**COMP Cartilage oligomeric matrix protein in Sus scrofa**

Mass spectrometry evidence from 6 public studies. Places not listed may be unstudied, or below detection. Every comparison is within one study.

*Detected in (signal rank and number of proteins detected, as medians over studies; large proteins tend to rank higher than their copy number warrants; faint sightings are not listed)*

* articular cartilage; rank 3 of 520 (1 study)
* longissimus dorsi muscle; rank 610 of 5100 (1 study)
* blood plasma; rank 340 of 1000 (1 study)
* granulosa cells; rank 1100 of 3100 (1 study)
* endometrium; rank 2600 of 5100 (1 study)

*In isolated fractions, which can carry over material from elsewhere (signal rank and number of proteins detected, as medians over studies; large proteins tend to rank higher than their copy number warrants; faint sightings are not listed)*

* blood plasma, depleted of abundant proteins; rank 210 of 1100 (1 study)

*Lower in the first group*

* longissimus dorsi muscle of small-body Lijiang pigs; 6 months vs 0 months old, small-body Lijiang pigs: 5.5-fold (n=3)